== ESRP2 (Epithelial splicing regulatory protein 2) in Sus scrofa ==

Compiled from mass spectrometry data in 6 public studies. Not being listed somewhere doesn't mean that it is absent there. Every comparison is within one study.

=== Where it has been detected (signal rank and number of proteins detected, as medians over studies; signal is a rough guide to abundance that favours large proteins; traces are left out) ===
  cecum: #920 of 3500 (1 study)
  pancreatic ductal organoids: #2000 of 8300 (1 study)
  pancreas: #1900 of 6500 (2 studies, 1100 to 2700)
  liver: #1800 of 5600 (1 study)
  duodenum: #2200 of 3500 (1 study)
  stomach pylorus: #2000 of 3000 (1 study)
  jejunum: #2200 of 3500 (1 study)
  lung: #3800 of 6100 (1 study)